# Sus scrofa MYOT (Myotilin) [A0A287AJY7]

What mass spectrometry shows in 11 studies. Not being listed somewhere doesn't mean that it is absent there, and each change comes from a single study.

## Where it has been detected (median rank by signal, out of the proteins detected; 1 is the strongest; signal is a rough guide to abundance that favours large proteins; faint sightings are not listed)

- longissimus dorsi muscle: rank 82 of 5100 (1 study)
- skeletal muscle: rank 67 of 1900 (2 studies, 64 to 70)
- skeletal muscle: rank 120 of 780 (1 study)
- fermented sausage (Sus scrofa with Lactococcus lactis): rank 230 of 1900 (1 study)
- vocal fold: rank 210 of 1600 (1 study)
- heart left ventricle: rank 360 of 2400 (2 studies, 210 to 500)
- heart: rank 300 of 1400 (1 study)
- left ventricle: rank 640 of 5000 (1 study)
- right ventricle: rank 710 of 5000 (1 study)
- right atrium: rank 1200 of 5200 (1 study)
- heart: rank 830 of 2400 (1 study)
- left atrium: rank 1400 of 5200 (1 study)

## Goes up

- 6 months vs 0 months old, large-body Lijiang pigs, in longissimus dorsi muscle of large-body Lijiang pigs: 2.3-fold (n=3)
- 6 months vs 0 months old, small-body Lijiang pigs, in longissimus dorsi muscle of small-body Lijiang pigs: 1.9-fold (n=3)

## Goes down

- storage at -2 C for 25 days vs fresh, in exudate from pork longissimus lumborum muscle, peptides below 10 kDa: quantified only in fresh (n=3)
- storage at 4 C for 15 days vs fresh, in exudate from pork longissimus lumborum muscle, peptides below 10 kDa: quantified only in fresh (n=3)
- Duchenne muscular dystrophy model (DMD exon 52 deletion) vs wild type, in skeletal muscle (tibialis cranialis) of 3.5-month-old pigs: 2.4-fold (n=3)